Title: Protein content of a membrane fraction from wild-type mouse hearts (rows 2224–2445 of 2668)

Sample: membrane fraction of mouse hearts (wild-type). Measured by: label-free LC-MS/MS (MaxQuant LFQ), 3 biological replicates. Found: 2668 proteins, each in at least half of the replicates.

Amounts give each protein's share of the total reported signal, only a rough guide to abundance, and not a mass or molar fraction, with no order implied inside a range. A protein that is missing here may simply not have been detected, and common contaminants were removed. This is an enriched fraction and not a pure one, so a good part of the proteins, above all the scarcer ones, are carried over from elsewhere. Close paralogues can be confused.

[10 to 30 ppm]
gene name	name	known location
Abcc4	ATP-binding cassette sub-family C member 4	basolateral cell membrane and apical cell membrane
Abcd2	ATP-binding cassette sub-family D member 2	peroxisome
Abcg2	Broad substrate specificity ATP-binding cassette transporter ABCG2	cell membrane and apical cell membrane
Abhd5	1-acylglycerol-3-phosphate O-acyltransferase ABHD5	cytoplasm and lipid droplet
Ablim2	Actin-binding LIM protein 2	cytoplasm
Acbd5	Acyl-CoA-binding domain-containing protein 5	peroxisome
Acsf3	Malonate--CoA ligase ACSF3, mitochondrial	mitochondrion
Adck5	Uncharacterized aarF domain-containing protein kinase 5	membrane
Adcy9	Adenylate cyclase type 9	cell membrane
Adgre5	Adhesion G protein-coupled receptor E5	cell membrane and secreted
Ahcyl1/Ahcyl2	S-adenosylhomocysteine hydrolase-like protein 1	endoplasmic reticulum and cytoplasm
Alas1	5-aminolevulinate synthase, non-specific, mitochondrial	mitochondrion
Ankzf1	tRNA endonuclease ANKZF1	cytoplasm
Apeh	Acylamino-acid-releasing enzyme	cytoplasm
Apex1	DNA repair nuclease/redox regulator APEX1	nucleus and nucleolus
App	Amyloid-beta precursor protein	cell membrane and membrane
Arf6	ADP-ribosylation factor 6	cytoplasm and cytosol
Arhgef12	Rho guanine nucleotide exchange factor 12	cytoplasm and membrane
Arhgef7	Rho guanine nucleotide exchange factor 7	cell junction and focal adhesion
Atp6v1d	V-type proton ATPase subunit D	membrane and cytoplasmic vesicle
Atp6v1f	V-type proton ATPase subunit F	cytoplasmic vesicle and secretory vesicle
Atxn10	Ataxin-10	cytoplasm and perinuclear region
Bche	Cholinesterase	secreted
Borcs7	BLOC-1-related complex subunit 7	lysosome
Bst1	ADP-ribosyl cyclase/cyclic ADP-ribose hydrolase 2	cell membrane
Cacybp	Calcyclin-binding protein	nucleus and cytoplasm
Ccdc22	Coiled-coil domain-containing protein 22	endosome and cytoplasm
Ccdc93	Coiled-coil domain-containing protein 93	early endosome
Ccz1	Vacuolar fusion protein CCZ1 homolog	lysosome
Cdh5	Cadherin-5	cell junction and adherens junction
Cdip1	Cell death-inducing p53-target protein 1	late endosome membrane and lysosome
Cdipt	CDP-diacylglycerol--inositol 3-phosphatidyltransferase	endoplasmic reticulum and cell membrane
Cfb	Complement factor B	secreted and cell surface
Chchd1	Small ribosomal subunit protein mS37	mitochondrion and nucleus
Ckmt1	Creatine kinase U-type, mitochondrial	mitochondrion
Clcn4	H(+)/Cl(-) exchange transporter 4	early endosome membrane and late endosome membrane
Clic1	Chloride intracellular channel protein 1	nucleus and cytoplasm
Clint1	Clathrin interactor 1	cytoplasm and perinuclear region
Cmbl	Carboxymethylenebutenolidase homolog	cytoplasm and cytosol
Cnpy2	Protein canopy homolog 2	endoplasmic reticulum
Cnst	Consortin	cell membrane and Golgi
Colec12	Collectin-12	membrane
Colgalt1	Procollagen galactosyltransferase 1	endoplasmic reticulum
Cope	Coatomer subunit epsilon	cytoplasm and Golgi
Copg2	Coatomer subunit gamma-2	cytoplasm and cytosol
Cspg4	Chondroitin sulfate proteoglycan 4	cell membrane and apical cell membrane
Csrp1	Cysteine and glycine-rich protein 1	nucleus
Ctsa	Lysosomal protective protein	lysosome
Cul1	Cullin-1	
Cul3	Cullin-3	nucleus and Golgi
Cul4a	Cullin-4A	
Cyp27a1	Sterol 26-hydroxylase, mitochondrial	mitochondrion
Cyp2d22	Cytochrome P450	
Daglb	Diacylglycerol lipase-beta	cell membrane
Dctn4	Dynactin subunit 4	cytoplasm and cytoskeleton
Ddo	D-aspartate oxidase	peroxisome and cytoplasm
Degs1	Sphingolipid delta(4)-desaturase DES1	mitochondrion and endoplasmic reticulum
Denr	Density-regulated protein	cytoplasm
Dhx30	ATP-dependent RNA helicase DHX30	cytoplasm and mitochondrion
Dmpk	Myotonin-protein kinase	sarcoplasmic reticulum membrane and cell membrane
Dmtn	Dematin	cytoplasm and cytosol
Dock1	Dedicator of cytokinesis protein 1	cytoplasm and membrane
Drg1	Developmentally-regulated GTP-binding protein 1	nucleus and cytoplasm
Edf1	Endothelial differentiation-related factor 1	cytoplasm and nucleus
Eefsec	Selenocysteine-specific elongation factor	cytoplasm and nucleus
Egln1	Egl nine homolog 1	cytoplasm and nucleus
Eif4a3	Eukaryotic initiation factor 4A-III	nucleus and cytoplasm
Eif4g3	Eukaryotic translation initiation factor 4 gamma 3	
Emilin2	EMILIN-2	secreted and extracellular space
Enpep	Glutamyl aminopeptidase	cell membrane
Eps15	Epidermal growth factor receptor substrate 15	cytoplasm and cell membrane
Erbin	Erbin	cell junction and hemidesmosome
Erh	Enhancer of rudimentary homolog	nucleus
Erlin1	Erlin-1	endoplasmic reticulum
Exoc1	Exocyst complex component 1	midbody and midbody ring
Fah	Fumarylacetoacetase	
Fam114a2	Protein FAM114A2	
Fam120c	Constitutive coactivator of PPAR-gamma-like protein 2	
Fbxo40	F-box only protein 40	cytoplasm
Fbxo6	F-box only protein 6	cytoplasm
Fdxr	NADPH:adrenodoxin oxidoreductase, mitochondrial	mitochondrion
Fhl2	Four and a half LIM domains protein 2	cytoplasm and nucleus
Fkbp9	Peptidyl-prolyl cis-trans isomerase FKBP9	endoplasmic reticulum
Flad1	FAD synthase	cytoplasm
Fscn1	Fascin	cytoplasm and cytosol
Fv1	Friend virus susceptibility protein 1	
Fxn	Frataxin, mitochondrial	mitochondrion and cytoplasm
Galnt2	Polypeptide N-acetylgalactosaminyltransferase 2	Golgi and secreted
Glipr2	Golgi-associated plant pathogenesis-related protein 1	Golgi
Golga5	Golgin subfamily A member 5	Golgi
Golim4	Golgi integral membrane protein 4	Golgi and endosome membrane
Grcc10	Protein C10	cytoplasm
Gstm5	Glutathione S-transferase Mu 5	cytoplasm
Hacd1	Very-long-chain (3R)-3-hydroxyacyl-CoA dehydratase 1	endoplasmic reticulum
Hars1	Histidine--tRNA ligase, cytoplasmic	cytoplasm
Hmbs	Porphobilinogen deaminase	cytoplasm and cytosol
Hnrnpa1	Heterogeneous nuclear ribonucleoprotein A1	nucleus and cytoplasm
Hopx	Homeodomain-only protein	nucleus and cytoplasm
Hsd17b7	3-keto-steroid reductase/17-beta-hydroxysteroid dehydrogenase 7	endoplasmic reticulum
Hspa1a/Hspa1b	Heat shock 70 kDa protein 1A	cytoplasm and nucleus
Hspa4l	Heat shock 70 kDa protein 4L	cytoplasm and nucleus
Ide	Insulin-degrading enzyme	cytoplasm and cytosol
Igkv6-17	Immunoglobulin kappa chain variable 6-17	
Inppl1	Phosphatidylinositol 3,4,5-trisphosphate 5-phosphatase 2	cytoplasm and cytosol
Ipo7	Importin-7	cytoplasm and nucleus
Ist1	IST1 homolog	cytoplasmic vesicle and cytoplasm
Itih2	Inter-alpha-trypsin inhibitor heavy chain H2	secreted
Jph1	Junctophilin-1	cell membrane and endoplasmic reticulum
Kpna1/Kpna6	Importin subunit alpha-5	cytoplasm and nucleus
Kpna3	Importin subunit alpha-4	cytoplasm and nucleus
Kpna4	Importin subunit alpha-3	cytoplasm and nucleus
Krt19	Keratin, type I cytoskeletal 19	
Kyat1	Kynurenine--oxoglutarate transaminase 1	cytoplasm and cytosol
Lars2	Probable leucine--tRNA ligase, mitochondrial	mitochondrion
Lasp1	LIM and SH3 domain protein 1	cytoplasm and cell cortex
Lcp1	Plastin-2	cytoplasm and cytoskeleton
Lmcd1	LIM and cysteine-rich domains protein 1	cytoplasm and nucleus
Lrrc1	Leucine-rich repeat-containing protein 1	cytoplasm and membrane
Lrrc8c	Volume-regulated anion channel subunit LRRC8C	cell membrane and endoplasmic reticulum
Luc7l3	Luc7-like protein 3	nucleus
Map4k4	Mitogen-activated protein kinase kinase kinase kinase 4	cytoplasm
Mast2	Microtubule-associated serine/threonine-protein kinase 2	membrane and cytoplasm
Mcts1/Mcts2	Malignant T-cell-amplified sequence 1	cytoplasm
Mfsd6	Major facilitator superfamily domain-containing protein 6	membrane
Miga2	Mitoguardin 2	mitochondrion
Mipep	Mitochondrial intermediate peptidase	mitochondrion
Mrm2	rRNA methyltransferase 2, mitochondrial	mitochondrion
Mrps18b	Small ribosomal subunit protein mS40	mitochondrion
Mrs2	Magnesium transporter MRS2 homolog, mitochondrial	mitochondrion
Mtif3	Translation initiation factor IF-3, mitochondrial	mitochondrion
Mttp	Microsomal triglyceride transfer protein large subunit	endoplasmic reticulum and Golgi
Mycbp2	E3 ubiquitin-protein ligase MYCBP2	nucleus and cell projection
Myl7	Myosin regulatory light chain 2, atrial isoform	
Myo1e	Unconventional myosin-Ie	cytoplasm and cell junction
Ncam1	Neural cell adhesion molecule 1	cell membrane
Nckap1	Nck-associated protein 1	cell membrane and cell projection
Neu3	Sialidase-3	cell membrane and membrane
Nit1	Deaminated glutathione amidase	mitochondrion and cytoplasm
Nos3	Nitric oxide synthase 3	membrane and caveola
Ntn1	Netrin-1	secreted and cytoplasm
Nudt8	Mitochondrial coenzyme A diphosphatase NUDT8	mitochondrion
Ostf1	Osteoclast-stimulating factor 1	cytoplasm
Otub1	Ubiquitin thioesterase OTUB1	cytoplasm
P4ha2	Prolyl 4-hydroxylase subunit alpha-2	endoplasmic reticulum
Parva	Alpha-parvin	cell junction and focal adhesion
Pcyt1a	Choline-phosphate cytidylyltransferase A	cytoplasm and cytosol
Pdcd5	Programmed cell death protein 5	
Pdcd6	Programmed cell death protein 6	endoplasmic reticulum and cytoplasmic vesicle
Pdia5	Protein disulfide-isomerase A5	endoplasmic reticulum
Pgp	Glycerol-3-phosphate phosphatase	
Pip4p1	Type 1 phosphatidylinositol 4,5-bisphosphate 4-phosphatase	late endosome membrane and lysosome
Plcd1	1-phosphatidylinositol 4,5-bisphosphate phosphodiesterase delta-1	
Plod3	Multifunctional procollagen lysine hydroxylase and glycosyltransferase LH3	rough endoplasmic reticulum and endoplasmic reticulum
Pofut2	GDP-fucose protein O-fucosyltransferase 2	endoplasmic reticulum and Golgi
Poldip2	Polymerase delta-interacting protein 2	mitochondrion and nucleus
Ppfibp1	Liprin-beta-1	cytoplasm and cell cortex
Ppid	Peptidyl-prolyl cis-trans isomerase D	cytoplasm and nucleus
Ppip5k2	Inositol hexakisphosphate and diphosphoinositol-pentakisphosphate kinase 2	cytoplasm and cytosol
Ppm1l	Protein phosphatase 1L	membrane
Ppp1r13l	RelA-associated inhibitor	cytoplasm and nucleus
Prep	Prolyl endopeptidase	cytoplasm
Ptpn1	Tyrosine-protein phosphatase non-receptor type 1	endoplasmic reticulum
Ptpns1	Tyrosine-protein phosphatase non-receptor type substrate 1	
Ptprc	Receptor-type tyrosine-protein phosphatase C	cell membrane and membrane raft
Rab23	Ras-related protein Rab-23	cell membrane and cytoplasm
Ralgapa1	Ral GTPase-activating protein subunit alpha-1	cytoplasm and nucleus
Rbp1	Retinol-binding protein 1	cytoplasm and lipid droplet
Reep3	Receptor expression-enhancing protein 3	endoplasmic reticulum
Rhoc	Rho-related GTP-binding protein RhoC	cell membrane and cleavage furrow
Rnf213	E3 ubiquitin-protein ligase RNF213	cytoplasm and cytosol
Rock1	Rho-associated protein kinase 1	cytoplasm and cytoskeleton
Rps6kb2	Ribosomal protein S6 kinase beta-2	cytoplasm and nucleus
Rptor	Regulatory-associated protein of mTOR	cytoplasm and lysosome
Scn5a	Sodium channel protein type 5 subunit alpha	cell membrane and cytoplasm
Sec62	Translocation protein SEC62	endoplasmic reticulum
Septin9	Septin-9	cytoplasm and cytoskeleton
Serpinb6b	NK13	
Slain2	SLAIN motif-containing protein 2	cytoplasm and cytoskeleton
Slc25a15	Mitochondrial ornithine transporter 1	mitochondrion
Slc25a32	Solute carrier family 25 member 32	mitochondrion
Slc2a1	Solute carrier family 2, facilitated glucose transporter member 1	cell membrane and photoreceptor inner segment
Slc35a4		
Slc4a3	Anion exchange protein 3	cell membrane
Slc9a1	Sodium/hydrogen exchanger 1	cell membrane and basolateral cell membrane
Smtn	Smoothelin	cytoplasm and cytoskeleton
Snx9	Sorting nexin-9	cytoplasmic vesicle membrane and cell membrane
Sort1	Sortilin	Golgi and endosome membrane
Spag9	C-Jun-amino-terminal kinase-interacting protein 4	cytoplasm and perinuclear region
Stat1	Signal transducer and activator of transcription 1	cytoplasm and nucleus
Stau2	Double-stranded RNA-binding protein Staufen homolog 2	cytoplasm and nucleus
Stk24/Stk26	Serine/threonine-protein kinase 24	cytoplasm and nucleus
Stk39	STE20/SPS1-related proline-alanine-rich protein kinase	cytoplasm and nucleus
Stub1	E3 ubiquitin-protein ligase CHIP	cytoplasm and nucleus
Stx2	Syntaxin-2	membrane
Tafazzin	Tafazzin	mitochondrion
Tagln	Transgelin	cytoplasm
Tardbp	TAR DNA-binding protein 43	nucleus and cytoplasm
Tgfbr3	Transforming growth factor beta receptor type 3	cell membrane and secreted
Tkt	Transketolase	
Tmem160	Transmembrane protein 160	mitochondrion
Tmem41b	Transmembrane protein 41B	endoplasmic reticulum and endomembrane system
Tmem53	Transmembrane protein 53	nucleus
Tmem63b	Mechanosensitive cation channel TMEM63B	cell membrane and endoplasmic reticulum
Tnpo1	Transportin-1	cytoplasm and nucleus
Tpd52	Tumor protein D52	
Tpp2	Tripeptidyl-peptidase 2	cytoplasm and nucleus
Trim54/Trim55	Tripartite motif-containing protein 54	cytoplasm and cytoskeleton
Ttc38	Tetratricopeptide repeat protein 38	
Uba5	Ubiquitin-like modifier-activating enzyme 5	cytoplasm and nucleus
Ubap2	Ubiquitin-associated protein 2	nucleus and chromosome
Ubl3	Ubiquitin-like protein 3	cell membrane
Ubxn6	UBX domain-containing protein 6	cytoplasm and cytosol
Uchl5	Ubiquitin carboxyl-terminal hydrolase isozyme L5	cytoplasm and nucleus
Ugt1a7	UDP-glucuronosyltransferase 1A7	endoplasmic reticulum
Uqcc6	Ubiquinol-cytochrome c reductase complex assembly factor 6	mitochondrion
Vamp7	Vesicle-associated membrane protein 7	cytoplasmic vesicle and secretory vesicle membrane
Vasp	Vasodilator-stimulated phosphoprotein	cytoplasm and cytoskeleton
Vps36	Vacuolar protein-sorting-associated protein 36	cytoplasm and endosome
Vps39	Vam6/Vps39-like protein	cytoplasm and lysosome
Vps4b	Vacuolar protein sorting-associated protein 4B	late endosome membrane
Wbp2	WW domain-binding protein 2	cytoplasm and nucleus
Wdr77	Methylosome protein WDR77	nucleus and cytoplasm